Metabolite changes in human small airway epithelial cells 24 hours after hMPV infection

Primary human small airway epithelial cells were moved into basal medium without growth factors and then infected with human metapneumovirus (MOI 3). Cells harvested 24 hours later are compared with cells collected at the time of infection. Central carbon metabolites were measured by gas chromatography–mass spectrometry.

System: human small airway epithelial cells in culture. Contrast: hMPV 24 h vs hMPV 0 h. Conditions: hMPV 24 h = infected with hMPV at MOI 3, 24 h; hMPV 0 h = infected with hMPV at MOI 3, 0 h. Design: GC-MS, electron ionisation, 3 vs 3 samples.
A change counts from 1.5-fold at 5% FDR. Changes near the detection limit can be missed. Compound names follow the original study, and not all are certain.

Of 7 compounds tested, 4 were higher and none lower in “hMPV 24 h” than in “hMPV 0 h”.

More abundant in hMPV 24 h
compound	fold change
Lactic acid	17×
Pyruvic acid	1.7×
Glutamine	1.6×
Fumaric acid	1.6×

Lactate rises most strongly, with smaller increases in pyruvate, glutamine and fumarate, which suggests heavier use of glycolysis late in infection. No uninfected cells were harvested at 24 h, so effects of time in basal medium cannot be ruled out.